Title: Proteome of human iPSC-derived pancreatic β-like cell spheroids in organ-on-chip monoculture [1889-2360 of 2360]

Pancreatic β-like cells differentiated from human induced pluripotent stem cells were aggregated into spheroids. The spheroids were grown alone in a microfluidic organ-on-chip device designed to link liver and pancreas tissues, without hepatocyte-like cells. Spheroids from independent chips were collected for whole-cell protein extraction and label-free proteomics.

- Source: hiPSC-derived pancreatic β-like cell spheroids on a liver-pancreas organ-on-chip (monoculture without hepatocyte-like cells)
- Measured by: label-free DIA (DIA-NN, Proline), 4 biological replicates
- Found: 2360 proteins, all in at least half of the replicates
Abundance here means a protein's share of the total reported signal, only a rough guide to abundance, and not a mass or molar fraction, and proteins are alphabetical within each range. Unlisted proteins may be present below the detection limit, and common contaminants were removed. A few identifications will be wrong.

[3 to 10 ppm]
Gene name	Accession	Protein
ADPGK	Q9BRR6	ADP-dependent glucokinase
ADSS2	P30520	Adenylosuccinate synthetase isozyme 2
AFDN	P55196	Afadin
AGRN	O00468	Agrin
AIP	O00170	AH receptor-interacting protein
AKAP8	O43823	A-kinase anchor protein 8
AP1G2	O75843	AP-1 complex subunit gamma-like 2
ARFGAP1	Q8N6T3	ADP-ribosylation factor GTPase-activating protein 1
ARHGAP18	Q8N392	Rho GTPase-activating protein 18
ARL2	P36404	ADP-ribosylation factor-like protein 2
ASCC1	Q8N9N2	Activating signal cointegrator 1 complex subunit 1
AZGP1	P25311	Zinc-alpha-2-glycoprotein
B3GAT3	O94766	Galactosylgalactosylxylosylprotein 3-beta-glucuronosyltransferase 3
BAD	Q92934	Bcl2-associated agonist of cell death
BCL2L1	Q07817	Bcl-2-like protein 1
BCS1L	Q9Y276	Mitochondrial chaperone BCS1
BDH1	Q02338	D-beta-hydroxybutyrate dehydrogenase, mitochondrial
BTF3	P20290	Transcription factor BTF3
CAMSAP3	Q9P1Y5	Calmodulin-regulated spectrin-associated protein 3
CARM1	Q86X55	Histone-arginine methyltransferase CARM1
CASK	O14936	Peripheral plasma membrane protein CASK
CCAR1	Q8IX12	Cell division cycle and apoptosis regulator protein 1
CCDC25	Q86WR0	Coiled-coil domain-containing protein 25
CCDC50	Q8IVM0	Coiled-coil domain-containing protein 50
CERT1	Q9Y5P4	Ceramide transfer protein
CHD4	Q14839	Chromodomain-helicase-DNA-binding protein 4
CHTOP	Q9Y3Y2	Chromatin target of PRMT1 protein
CIAO1	O76071	Probable cytosolic iron-sulfur protein assembly protein CIAO1
CLPX	O76031	ATP-dependent clpX-like chaperone, mitochondrial
CNOT1	A5YKK6	CCR4-NOT transcription complex subunit 1
COG2	Q14746	Conserved oligomeric Golgi complex subunit 2
COPS8	Q99627	COP9 signalosome complex subunit 8
CSTF2T	Q9H0L4	Cleavage stimulation factor subunit 2 tau variant
DIPK2A	Q8NDZ4	Divergent protein kinase domain 2A
DKK3	Q9UBP4	Dickkopf-related protein 3
DPP9	Q86TI2	Dipeptidyl peptidase 9
EEFSEC	P57772	Selenocysteine-specific elongation factor
FAHD2A	Q96GK7	Oxaloacetate tautomerase FAHD2A, mitochondrial
FAM169A	Q9Y6X4	Soluble lamin-associated protein of 75 kDa
FBP1	P09467	Fructose-1,6-bisphosphatase 1
FNDC3A	Q9Y2H6	Fibronectin type-III domain-containing protein 3A
FOCAD	Q5VW36	Focadhesin
GALNT1	Q10472	Polypeptide N-acetylgalactosaminyltransferase 1
GHITM	Q9H3K2	Growth hormone-inducible transmembrane protein
GNPNAT1	Q96EK6	Glucosamine 6-phosphate N-acetyltransferase
GP2	P55259	Pancreatic secretory granule membrane major glycoprotein GP2
GPHN	Q9NQX3	Gephyrin
GSTA4	O15217	Glutathione S-transferase A4
HDHD5	Q9BXW7	Haloacid dehalogenase-like hydrolase domain-containing 5
IAH1	Q2TAA2	Isoamyl acetate-hydrolyzing esterase 1 homolog
IDE	P14735	Insulin-degrading enzyme
IRF2BPL	Q9H1B7	Probable E3 ubiquitin-protein ligase IRF2BPL
ITGAV	P06756	Integrin alpha-V
JPT1	Q9UK76	Jupiter microtubule associated homolog 1
JPT2	Q9H910	Jupiter microtubule associated homolog 2
LANCL1	O43813	Glutathione S-transferase LANCL1
LMAN2L	Q9H0V9	VIP36-like protein
LPCAT1	Q8NF37	Lysophosphatidylcholine acyltransferase 1
LPCAT3	Q6P1A2	Lysophospholipid acyltransferase 5
LYPLAL1	Q5VWZ2	Lysophospholipase-like protein 1
LYZ	P61626	Lysozyme C
MAPK13	O15264	Mitogen-activated protein kinase 13
MAPK8	P45983	Mitogen-activated protein kinase 8
MEST	Q5EB52	Mesoderm-specific transcript homolog protein
MINPP1	Q9UNW1	Multiple inositol polyphosphate phosphatase 1
MON2	Q7Z3U7	Protein MON2 homolog
MORF4L1	Q9UBU8	Mortality factor 4-like protein 1
MPP2	Q14168	MAGUK p55 subfamily member 2
MRI1	Q9BV20	Methylthioribose-1-phosphate isomerase
MRPL2	Q5T653	Large ribosomal subunit protein uL2m
MRPL23	Q16540	Large ribosomal subunit protein uL23m
MRPL3	P09001	Large ribosomal subunit protein uL3m
MRPL34	Q9BQ48	Large ribosomal subunit protein bL34m
MRPL40	Q9NQ50	Large ribosomal subunit protein mL40
MRPL41	Q8IXM3	Large ribosomal subunit protein mL41
MRPS18B	Q9Y676	Small ribosomal subunit protein mS40
MRPS7	Q9Y2R9	Small ribosomal subunit protein uS7m
MRRF	Q96E11	Ribosome-recycling factor, mitochondrial
MTA2	O94776	Metastasis-associated protein MTA2
MTTP	P55157	Microsomal triglyceride transfer protein large subunit
NCOA5	Q9HCD5	Nuclear receptor coactivator 5
NDUFAF4	Q9P032	NADH dehydrogenase [ubiquinone] 1 alpha subcomplex assembly factor 4
NDUFB9	Q9Y6M9	NADH dehydrogenase [ubiquinone] 1 beta subcomplex subunit 9
NEK9	Q8TD19	Serine/threonine-protein kinase Nek9
NELFB	Q8WX92	Negative elongation factor B
NFS1	Q9Y697	Cysteine desulfurase
NHLRC2	Q8NBF2	NHL repeat-containing protein 2
NIBAN2	Q96TA1	Protein Niban 2
NLN	Q9BYT8	Neurolysin, mitochondrial
NMD3	Q96D46	60S ribosomal export protein NMD3
NOSIP	Q9Y314	Nitric oxide synthase-interacting protein
NUBP2	Q9Y5Y2	Cytosolic Fe-S cluster assembly factor NUBP2
NUDT2	P50583	Bis(5'-nucleosyl)-tetraphosphatase [asymmetrical]
NUP210	Q8TEM1	Nuclear pore membrane glycoprotein 210
NXF1	Q9UBU9	Nuclear RNA export factor 1
OCRL	Q01968	Inositol polyphosphate 5-phosphatase OCRL
OPTN	Q96CV9	Optineurin
PCBD2	Q9H0N5	Pterin-4-alpha-carbinolamine dehydratase 2
PCYT1A	P49585	Choline-phosphate cytidylyltransferase A
PECR	Q9BY49	Peroxisomal trans-2-enoyl-CoA reductase
PEX14	O75381	Peroxisomal membrane protein PEX14
PFKFB2	O60825	6-phosphofructo-2-kinase/fructose-2,6-bisphosphatase 2
PGP	A6NDG6	Glycerol-3-phosphate phosphatase
PI4K2A	Q9BTU6	Phosphatidylinositol 4-kinase type 2-alpha
PIGS	Q96S52	GPI-anchor transamidase component PIGS
PLPP6	Q8IY26	Polyisoprenoid diphosphate/phosphate phosphohydrolase PLPP6
POLDIP2	Q9Y2S7	Polymerase delta-interacting protein 2
PPAT	Q06203	Amidophosphoribosyltransferase
PPP2R5D	Q14738	Serine/threonine-protein phosphatase 2A 56 kDa regulatory subunit delta isoform
PRPF40A	O75400	Pre-mRNA-processing factor 40 homolog A
PTCD3	Q96EY7	Small ribosomal subunit protein mS39
PTK2	Q05397	Focal adhesion kinase 1
PTP4A1	Q93096	Protein tyrosine phosphatase type IVA 1
PTP4A2	Q12974	Protein tyrosine phosphatase type IVA 2
RAB22A	Q9UL26	Ras-related protein Rab-22A
RAB29	O14966	Ras-related protein Rab-7L1
RAP2B	P61225	Ras-related protein Rap-2b
RAVER1	Q8IY67	Ribonucleoprotein PTB-binding 1
RBBP9	O75884	Serine hydrolase RBBP9
RBM12	Q9NTZ6	RNA-binding protein 12
RIC8A	Q9NPQ8	Chaperone Ric-8A
RPL7L1	Q6DKI1	Ribosomal protein uL30-like
RRAS2	P62070	Ras-related protein R-Ras2
RTL8C	A6ZKI3	Retrotransposon Gag-like protein 8C
RUFY1	Q96T51	RUN and FYVE domain-containing protein 1
SCRN3	Q0VDG4	Secernin-3
SCYL2	Q6P3W7	SCY1-like protein 2
SEC24B	O95487	Protein transport protein Sec24B
SERINC1	Q9NRX5	Serine incorporator 1
SF3B4	Q15427	Splicing factor 3B subunit 4
SGSH	P51688	N-sulphoglucosamine sulphohydrolase
SGTA	O43765	Small glutamine-rich tetratricopeptide repeat-containing protein alpha
SLC17A5	Q9NRA2	Sialin
SLC29A1	Q99808	Equilibrative nucleoside transporter 1
SLC33A1	O00400	Acetyl-coenzyme A transporter 1
SLC35A4	L0R6Q1	SLC35A4 upstream open reading frame protein
SMARCD2	Q92925	SWI/SNF-related matrix-associated actin-dependent regulator of chromatin subfamily D member 2
SMARCE1	Q969G3	SWI/SNF-related matrix-associated actin-dependent regulator of chromatin subfamily E member 1
SMOC1	Q9H4F8	SPARC-related modular calcium-binding protein 1
SPATS2L	Q9NUQ6	SPATS2-like protein
STAU2	Q9NUL3	Double-stranded RNA-binding protein Staufen homolog 2
STX16	O14662	Syntaxin-16
STX7	O15400	Syntaxin-7
SURF1	Q15526	Surfeit locus protein 1
SYT13	Q7L8C5	Synaptotagmin-13
TACC1	O75410	Transforming acidic coiled-coil-containing protein 1
TACO1	Q9BSH4	Translational activator of cytochrome c oxidase 1
TBC1D15	Q8TC07	TBC1 domain family member 15
TBL2	Q9Y4P3	Transducin beta-like protein 2
TBRG4	Q969Z0	FAST kinase domain-containing protein 4
TCEA1	P23193	Transcription elongation factor A protein 1
TCERG1	O14776	Transcription elongation regulator 1
TIMMDC1	Q9NPL8	Complex I assembly factor TIMMDC1, mitochondrial
TJP1	Q07157	Tight junction protein 1
TMEM30A	Q9NV96	Cell cycle control protein 50A
TMEM38B	Q9NVV0	Trimeric intracellular cation channel type B
TMEM97	Q5BJF2	Sigma intracellular receptor 2
TMTC3	Q6ZXV5	Protein O-mannosyl-transferase TMTC3
TMX3	Q96JJ7	Protein disulfide-isomerase TMX3
TOP2B	Q02880	DNA topoisomerase 2-beta
TOR1AIP2	Q8NFQ8	Torsin-1A-interacting protein 2
TP53BP1	Q12888	TP53-binding protein 1
TRMT112	Q9UI30	Multifunctional methyltransferase subunit TRM112-like protein
TXNDC9	O14530	Thioredoxin domain-containing protein 9
UBL4A	P11441	Ubiquitin-like protein 4A
UBR4	Q5T4S7	E3 ubiquitin-protein ligase UBR4
UBXN7	O94888	UBX domain-containing protein 7
VKORC1L1	Q8N0U8	Vitamin K epoxide reductase complex subunit 1-like protein 1
VPS33A	Q96AX1	Vacuolar protein sorting-associated protein 33A
WASH3P	C4AMC7	Putative WAS protein family homolog 3
WDR11	Q9BZH6	WD repeat-containing protein 11
WDR37	Q9Y2I8	WD repeat-containing protein 37
WRNIP1	Q96S55	ATPase WRNIP1
XPNPEP3	Q9NQH7	Xaa-Pro aminopeptidase 3
YARS2	Q9Y2Z4	Tyrosine--tRNA ligase, mitochondrial
YTHDF1	Q9BYJ9	YTH domain-containing family protein 1
YY1	P25490	Transcriptional repressor protein YY1
ZG16B	ZG16B_HUMAN	Zymogen granule protein 16 homolog B

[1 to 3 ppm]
Gene name	Protein id	Protein name
ABCC8	Q09428	ATP-binding cassette sub-family C member 8
ACBD6	Q9BR61	Acyl-CoA-binding domain-containing protein 6
ACOT2	P49753	Acyl-coenzyme A thioesterase 2, mitochondrial
ACOT9	Q9Y305	Acyl-coenzyme A thioesterase 9, mitochondrial
ACTL6A	O96019	Actin-like protein 6A
ACY1	Q03154	Aminoacylase-1
ADD1	P35611	Alpha-adducin
ALDH3B2	P48448	Aldehyde dehydrogenase family 3 member B2
ALKBH5	Q6P6C2	RNA demethylase ALKBH5
AP3B2	Q13367	AP-3 complex subunit beta-2
APPL1	Q9UKG1	DCC-interacting protein 13-alpha
ARFGEF2	Q9Y6D5	Brefeldin A-inhibited guanine nucleotide-exchange protein 2
ARFIP2	P53365	Arfaptin-2
ARG2	P78540	Arginase-2, mitochondrial
ATL2	Q8NHH9	Atlastin-2
ATOX1	O00244	Copper transport protein ATOX1
AUP1	Q9Y679	Lipid droplet-regulating VLDL assembly factor AUP1
BAK1	Q16611	Bcl-2 homologous antagonist/killer
BCAP29	Q9UHQ4	B-cell receptor-associated protein 29
BCKDHA	P12694	2-oxoisovalerate dehydrogenase subunit alpha, mitochondrial
BCLAF1	Q9NYF8	Bcl-2-associated transcription factor 1
BDH2	Q9BUT1	Dehydrogenase/reductase SDR family member 6
BIN1	O00499	Myc box-dependent-interacting protein 1
BOP1	Q14137	Ribosome biogenesis protein BOP1
BROX	Q5VW32	BRO1 domain-containing protein BROX
C17orf75	Q9HAS0	Protein Njmu-R1
C7orf50	CG050_HUMAN	Uncharacterized protein C7orf50
CA8	P35219	Carbonic anhydrase-related protein
CC2D1A	Q6P1N0	Coiled-coil and C2 domain-containing protein 1A
CCDC22	O60826	Coiled-coil domain-containing protein 22
CD2BP2	O95400	CD2 antigen cytoplasmic tail-binding protein 2
CHCHD6	Q9BRQ6	MICOS complex subunit MIC25
CHMP2B	Q9UQN3	Charged multivesicular body protein 2b
CHMP6	Q96FZ7	Charged multivesicular body protein 6
CIAO2A	Q9H5X1	Cytosolic iron-sulfur assembly component 2A
COG1	Q8WTW3	Conserved oligomeric Golgi complex subunit 1
COG6	Q9Y2V7	Conserved oligomeric Golgi complex subunit 6
COG8	Q96MW5	Conserved oligomeric Golgi complex subunit 8
CPVL	Q9H3G5	Probable serine carboxypeptidase CPVL
CPXM1	Q96SM3	Probable carboxypeptidase X1
CRYM	Q14894	Ketimine reductase mu-crystallin
CUL5	Q93034	Cullin-5
CUL7	Q14999	Cullin-7
CYBC1	Q9BQA9	Cytochrome b-245 chaperone 1
DCTPP1	Q9H773	dCTP pyrophosphatase 1
DDT	P30046	D-dopachrome decarboxylase
DDX42	Q86XP3	ATP-dependent RNA helicase DDX42
DERA	Q9Y315	Deoxyribose-phosphate aldolase
DHX29	Q7Z478	ATP-dependent RNA helicase DHX29
DNAJC13	O75165	DnaJ homolog subfamily C member 13
DSC2	Q02487	Desmocollin-2
DUT	P33316	Deoxyuridine 5'-triphosphate nucleotidohydrolase, mitochondrial
ECSIT	Q9BQ95	Evolutionarily conserved signaling intermediate in Toll pathway, mitochondrial
EFL1	Q7Z2Z2	Elongation factor-like GTPase 1
FAM114A2	Q9NRY5	Protein FAM114A2
FUNDC2	Q9BWH2	FUN14 domain-containing protein 2
GALE	Q14376	UDP-glucose 4-epimerase
GIPC2	Q8TF65	PDZ domain-containing protein GIPC2
GIT1	Q9Y2X7	ARF GTPase-activating protein GIT1
GNL3	Q9BVP2	Guanine nucleotide-binding protein-like 3
GOLPH3	Q9H4A6	Golgi phosphoprotein 3
GOPC	Q9HD26	Golgi-associated PDZ and coiled-coil motif-containing protein
GPAA1	O43292	GPI-anchor transamidase component GPAA1
GPRC5C	Q9NQ84	G-protein coupled receptor family C group 5 member C
GPRIN3	Q6ZVF9	G protein-regulated inducer of neurite outgrowth 3
HEATR3	Q7Z4Q2	HEAT repeat-containing protein 3
HSD17B8	Q92506	(3R)-3-hydroxyacyl-CoA dehydrogenase
HSPBP1	Q9NZL4	Hsp70-binding protein 1
HTT	P42858	Huntingtin
IRF2BP2	Q7Z5L9	Interferon regulatory factor 2-binding protein 2
ITSN1	Q15811	Intersectin-1
KIFBP	Q96EK5	KIF-binding protein
KPNA1	P52294	Importin subunit alpha-5
LAD1	O00515	Ladinin-1
LARP4B	Q92615	La-related protein 4B
LARS2	Q15031	Leucine--tRNA ligase, mitochondrial
LRRC57	Q8N9N7	Leucine-rich repeat-containing protein 57
MAP2K4	P45985	Dual specificity mitogen-activated protein kinase kinase 4
MAPKAPK2	P49137	MAP kinase-activated protein kinase 2
MARK2	Q7KZI7	Serine/threonine-protein kinase MARK2
MFF	Q9GZY8	Mitochondrial fission factor
MOCS2	O96007	Molybdopterin synthase catalytic subunit
MPDU1	O75352	Mannose-P-dolichol utilization defect 1 protein
MPI	P34949	Mannose-6-phosphate isomerase
MRPL44	Q9H9J2	Large ribosomal subunit protein mL44
MRPS14	O60783	Small ribosomal subunit protein uS14m
MRPS31	Q92665	Small ribosomal subunit protein mS31
MRPS5	P82675	Small ribosomal subunit protein uS5m
MRPS9	P82933	Small ribosomal subunit protein uS9m
MSH2	P43246	DNA mismatch repair protein Msh2
MX1	P20591	Interferon-induced GTP-binding protein Mx1
MYBBP1A	Q9BQG0	Myb-binding protein 1A
MYOF	Q9NZM1	Myoferlin
NAA25	Q14CX7	N-alpha-acetyltransferase 25, NatB auxiliary subunit
NCK1	P16333	SH2/SH3 adapter protein NCK1
NDUFA13	Q9P0J0	NADH dehydrogenase [ubiquinone] 1 alpha subcomplex subunit 13
NDUFA5	Q16718	NADH dehydrogenase [ubiquinone] 1 alpha subcomplex subunit 5
NEDD4L	Q96PU5	E3 ubiquitin-protein ligase NEDD4-like
NMRAL1	Q9HBL8	NmrA-like family domain-containing protein 1
NOP2	P46087	28S rRNA (cytosine(4447)-C(5))-methyltransferase
NTMT1	Q9BV86	N-terminal Xaa-Pro-Lys N-methyltransferase 1
NUDCD1	Q96RS6	NudC domain-containing protein 1
NUDT16L1	Q9BRJ7	Tudor-interacting repair regulator protein
NUP133	Q8WUM0	Nuclear pore complex protein Nup133
NUP35	Q8NFH5	Nucleoporin NUP35
NUP98	P52948	Nuclear pore complex protein Nup98-Nup96
OGA	O60502	Protein O-GlcNAcase
PAK1	Q13153	Serine/threonine-protein kinase PAK 1
PALS2	Q9NZW5	Protein PALS2
PAPOLA	P51003	Poly(A) polymerase alpha
PAPSS2	O95340	Bifunctional 3'-phosphoadenosine 5'-phosphosulfate synthase 2
PARVA	Q9NVD7	Alpha-parvin
PEF1	Q9UBV8	Peflin
PI4KA	P42356	Phosphatidylinositol 4-kinase alpha
PIGG	Q5H8A4	GPI ethanolamine phosphate transferase 2, catalytic subunit
PLOD1	Q02809	Procollagen-lysine,2-oxoglutarate 5-dioxygenase 1
PPIF	P30405	Peptidyl-prolyl cis-trans isomerase F, mitochondrial
PPL	O60437	Periplakin
PPP1R2	P41236	Protein phosphatase inhibitor 2
PPP4R2	Q9NY27	Serine/threonine-protein phosphatase 4 regulatory subunit 2
PPP4R3A	Q6IN85	Serine/threonine-protein phosphatase 4 regulatory subunit 3A
PSMD10	O75832	26S proteasome non-ATPase regulatory subunit 10
PTGR3	Q8N4Q0	Prostaglandin reductase 3
PTPMT1	Q8WUK0	Phosphatidylglycerophosphatase and protein-tyrosine phosphatase 1
PXN	P49023	Paxillin
PYCARD	Q9ULZ3	Apoptosis-associated speck-like protein containing a CARD
RANBP2	P49792	E3 SUMO-protein ligase RanBP2
RBM17	Q96I25	Splicing factor 45
RELCH	Q9P260	RAB11-binding protein RELCH
REN	P00797	Renin
RGPD1	P0DJD0	RANBP2-like and GRIP domain-containing protein 1
RNMT	O43148	mRNA cap guanine-N(7) methyltransferase
RP2	O75695	Protein XRP2
RPA2	P15927	Replication protein A 32 kDa subunit
SARS2	Q9NP81	Serine--tRNA ligase, mitochondrial
SCO2	O43819	Protein SCO2 homolog, mitochondrial
SDCBP	O00560	Syntenin-1
SEC24A	O95486	Protein transport protein Sec24A
SLC25A10	Q9UBX3	Mitochondrial dicarboxylate carrier
SLC25A53	Q5H9E4	Solute carrier family 25 member 53
SPAG9	O60271	C-Jun-amino-terminal kinase-interacting protein 4
SQLE	Q14534	Squalene monooxygenase
SRR	Q9GZT4	Serine racemase
SULT1A1	P50225	Sulfotransferase 1A1
TBC1D13	Q9NVG8	TBC1 domain family member 13
TBC1D9B	Q66K14	TBC1 domain family member 9B
TBCE	Q15813	Tubulin-specific chaperone E
TDP2	O95551	Tyrosyl-DNA phosphodiesterase 2
TGOLN2	O43493	Trans-Golgi network integral membrane protein 2
TH	P07101	Tyrosine 3-monooxygenase
TMEM205	Q6UW68	Transmembrane protein 205
TMEM45B	Q96B21	Transmembrane protein 45B
TMX4	Q9H1E5	Thioredoxin-related transmembrane protein 4
TOM1L2	Q6ZVM7	TOM1-like protein 2
TP53RK	Q96S44	EKC/KEOPS complex subunit TP53RK
TRNT1	Q96Q11	CCA tRNA nucleotidyltransferase 1, mitochondrial
TSNAX	Q99598	Translin-associated protein X
UNC13B	O14795	Protein unc-13 homolog B
UROD	P06132	Uroporphyrinogen decarboxylase
USP10	Q14694	Ubiquitin carboxyl-terminal hydrolase 10
USP15	Q9Y4E8	Ubiquitin carboxyl-terminal hydrolase 15
UTP14A	Q9BVJ6	U3 small nucleolar RNA-associated protein 14 homolog A
VPS18	Q9P253	Vacuolar protein sorting-associated protein 18 homolog
VPS28	Q9UK41	Vacuolar protein sorting-associated protein 28 homolog
WASH6P	Q9NQA3	WAS protein family homolog 6
WBP11	Q9Y2W2	WW domain-binding protein 11
YIPF3	Q9GZM5	Protein YIPF3

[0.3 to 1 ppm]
Symbol	Accession	Name
AARSD1	Q9BTE6	Alanyl-tRNA editing protein Aarsd1
ADAM10	O14672	Disintegrin and metalloproteinase domain-containing protein 10
ADD3	Q9UEY8	Gamma-adducin
APOL2	Q9BQE5	Apolipoprotein L2
APOO	Q9BUR5	MICOS complex subunit MIC26
ATG4B	Q9Y4P1	Cysteine protease ATG4B
BAG1	Q99933	BAG family molecular chaperone regulator 1
BAG3	O95817	BAG family molecular chaperone regulator 3
BCAR1	P56945	Breast cancer anti-estrogen resistance protein 1
BNIP3	Q12983	BCL2/adenovirus E1B 19 kDa protein-interacting protein 3
CANT1	Q8WVQ1	Soluble calcium-activated nucleotidase 1
CDKN2AIP	Q9NXV6	CDKN2A-interacting protein
CELF4	Q9BZC1	CUGBP Elav-like family member 4
CETN2	P41208	Centrin-2
CLASP1	Q7Z460	CLIP-associating protein 1
CLCC1	Q96S66	Chloride channel CLIC-like protein 1
COPS7A	Q9UBW8	COP9 signalosome complex subunit 7a
CRTC1	Q6UUV9	CREB-regulated transcription coactivator 1
CTH	P32929	Cystathionine gamma-lyase
CUL1	Q13616	Cullin-1
CUL2	Q13617	Cullin-2
D2HGDH	Q8N465	D-2-hydroxyglutarate dehydrogenase, mitochondrial
DDX18	Q9NVP1	ATP-dependent RNA helicase DDX18
DHX16	O60231	Pre-mRNA-splicing factor ATP-dependent RNA helicase DHX16
DNAJC1	Q96KC8	DnaJ homolog subfamily C member 1
EDC3	Q96F86	Enhancer of mRNA-decapping protein 3
EEA1	Q15075	Early endosome antigen 1
EIF2A	Q9BY44	Eukaryotic translation initiation factor 2A
EIF4E2	O60573	Eukaryotic translation initiation factor 4E type 2
FBXO22	Q8NEZ5	F-box only protein 22
FECH	P22830	Ferrochelatase, mitochondrial
FLAD1	Q8NFF5	FAD synthase
FTO	Q9C0B1	Alpha-ketoglutarate-dependent dioxygenase FTO
GALNT16	Q8N428	Polypeptide N-acetylgalactosaminyltransferase 16
GALNT7	Q86SF2	N-acetylgalactosaminyltransferase 7
GLTPD2	A6NH11	Glycolipid transfer protein domain-containing protein 2
GPN1	Q9HCN4	GPN-loop GTPase 1
GTPBP4	Q9BZE4	GTP-binding protein 4
HS1BP3	Q53T59	HCLS1-binding protein 3
HSPA12A	O43301	Heat shock 70 kDa protein 12A
KGD4	P82909	Alpha-ketoglutarate dehydrogenase component 4
LAMA5	O15230	Laminin subunit alpha-5
LIG3	P49916	DNA ligase 3
LPGAT1	Q92604	Acyl-CoA:lysophosphatidylglycerol acyltransferase 1
LRRC40	Q9H9A6	Leucine-rich repeat-containing protein 40
LSM7	Q9UK45	U6 snRNA-associated Sm-like protein LSm7
MAN1A2	O60476	Mannosyl-oligosaccharide 1,2-alpha-mannosidase IB
MAN2B2	Q9Y2E5	Epididymis-specific alpha-mannosidase
MCM3	P25205	DNA replication licensing factor MCM3
MFN2	O95140	Mitofusin-2
MPP1	Q00013	55 kDa erythrocyte membrane protein
MRPL12	P52815	Large ribosomal subunit protein bL12m
MRPS15	P82914	Small ribosomal subunit protein uS15m
MRPS18A	Q9NVS2	Large ribosomal subunit protein mL66
MTHFR	P42898	Methylenetetrahydrofolate reductase (NADPH)
MTOR	P42345	Serine/threonine-protein kinase mTOR
NELFE	P18615	Negative elongation factor E
NPEPL1	Q8NDH3	Probable aminopeptidase NPEPL1
NUDT9	Q9BW91	ADP-ribose pyrophosphatase, mitochondrial
NUP107	P57740	Nuclear pore complex protein Nup107
NUP214	P35658	Nuclear pore complex protein Nup214
ODR4	Q5SWX8	Protein odr-4 homolog
OSCP1	Q8WVF1	Protein OSCP1
PAK4	O96013	Serine/threonine-protein kinase PAK 4
PDGFD	Q9GZP0	Platelet-derived growth factor D
PNN	Q9H307	Pinin
POLR2C	P19387	DNA-directed RNA polymerase II subunit RPB3
PTPN6	P29350	Tyrosine-protein phosphatase non-receptor type 6
RAB17	Q9H0T7	Ras-related protein Rab-17
RABGGTB	P53611	Geranylgeranyl transferase type-2 subunit beta
REM2	Q8IYK8	GTP-binding protein REM 2
RWDD1	Q9H446	RWD domain-containing protein 1
SARG	Q9BW04	Specifically androgen-regulated gene protein
SEC63	Q9UGP8	Translocation protein SEC63 homolog
SH3PXD2B	A1X283	SH3 and PX domain-containing protein 2B
SH3YL1	Q96HL8	SH3 domain-containing YSC84-like protein 1
SKIC3	Q6PGP7	Superkiller complex protein 3
SMYD3	Q9H7B4	Histone-lysine N-methyltransferase SMYD3
SPINT2	O43291	Kunitz-type protease inhibitor 2
SPON1	Q9HCB6	Spondin-1
SUGP2	Q8IX01	SURP and G-patch domain-containing protein 2
SYMPK	Q92797	Symplekin
SYT5	O00445	Synaptotagmin-5
TBC1D10B	Q4KMP7	TBC1 domain family member 10B
TBC1D17	Q9HA65	TBC1 domain family member 17
TERF2IP	Q9NYB0	Telomeric repeat-binding factor 2-interacting protein 1
TPRKB	Q9Y3C4	EKC/KEOPS complex subunit TPRKB
TTC19	Q6DKK2	Tetratricopeptide repeat protein 19, mitochondrial
UBE2G1	P62253	Ubiquitin-conjugating enzyme E2 G1
UBE3C	Q15386	Ubiquitin-protein ligase E3C
USP24	Q9UPU5	Ubiquitin carboxyl-terminal hydrolase 24
VMP1	Q96GC9	Vacuole membrane protein 1
ZC3H15	Q8WU90	Zinc finger CCCH domain-containing protein 15
ZPR1	O75312	Zinc finger protein ZPR1

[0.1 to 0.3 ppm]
Gene name	Accession	Description
ABCB10	Q9NRK6	ATP-binding cassette sub-family B member 10, mitochondrial
BORCS6	Q96GS4	BLOC-1-related complex subunit 6
CCDC51	Q96ER9	Mitochondrial potassium channel
CDC42BPB	Q9Y5S2	Serine/threonine-protein kinase MRCK beta
CFDP1	Q9UEE9	Craniofacial development protein 1
COG5	Q9UP83	Conserved oligomeric Golgi complex subunit 5
COMMD2	Q86X83	COMM domain-containing protein 2
DHX32	Q7L7V1	Putative pre-mRNA-splicing factor ATP-dependent RNA helicase DHX32
EIF2B2	P49770	Translation initiation factor eIF2B subunit beta
EIF2D	P41214	Eukaryotic translation initiation factor 2D
EYA3	Q99504	Protein phosphatase EYA3
FAM114A1	Q8IWE2	Protein NOXP20
GGPS1	O95749	Geranylgeranyl pyrophosphate synthase
GIGYF2	Q6Y7W6	GRB10-interacting GYF protein 2
HIF1AN	Q9NWT6	Hypoxia-inducible factor 1-alpha inhibitor
INF2	Q27J81	Inverted formin-2
KLC4	Q9NSK0	Kinesin light chain 4
MRPL4	Q9BYD3	Large ribosomal subunit protein uL4m
NAV1	Q8NEY1	Neuron navigator 1
NUP155	O75694	Nuclear pore complex protein Nup155
PELP1	Q8IZL8	Proline-, glutamic acid- and leucine-rich protein 1
PES1	O00541	Pescadillo homolog
POGLUT2	Q6UW63	Protein O-glucosyltransferase 2
RBM26	Q5T8P6	RNA-binding protein 26
REPS1	Q96D71	RalBP1-associated Eps domain-containing protein 1
RMDN3	Q96TC7	Regulator of microtubule dynamics protein 3
RPS15	P62841	Small ribosomal subunit protein uS19
STK3	Q13188	Serine/threonine-protein kinase 3
STX8	Q9UNK0	Syntaxin-8
VPS51	Q9UID3	Vacuolar protein sorting-associated protein 51 homolog
WASHC2A	Q641Q2	WASH complex subunit 2A

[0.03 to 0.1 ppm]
Gene	Accession	Description
GSTZ1	O43708	Maleylacetoacetate isomerase
SHROOM2	Q13796	Protein Shroom2